Title: HERC4 – HECT domain-containing protein in Gallus gallus [F1NCH3]

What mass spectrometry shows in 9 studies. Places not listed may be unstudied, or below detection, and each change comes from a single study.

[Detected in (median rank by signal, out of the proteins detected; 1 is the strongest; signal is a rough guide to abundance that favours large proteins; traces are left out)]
- brain  #1400 of 6300 (1 study)
- chondrogenic micromass culture  #2000 of 5900 (1 study)
- embryonic fibroblasts  #1500 of 2300 (1 study)
- DT40 cells  #2300 of 5100 (2 studies)
- bursa of Fabricius (Gallus gallus with Reticuloendotheliosis virus)  #2400 of 5600 (1 study)
- midbrain  #2800 of 5800 (1 study)
- liver  #2800 of 5300 (1 study)

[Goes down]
- chondrogenic micromass cultures from chicken embryonic limb bud chondroprogenitor cells | day 15 vs day 1 of chondrogenic culture | 2× (n=3)
- chondrogenic micromass cultures from chicken embryonic limb bud chondroprogenitor cells | day 6 vs day 1 of chondrogenic culture | 1.7× (n=3)

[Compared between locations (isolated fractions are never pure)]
- Gallus gallus embryo cells | migrasomes (collagen) vs cell body | 1.6× higher (n=3)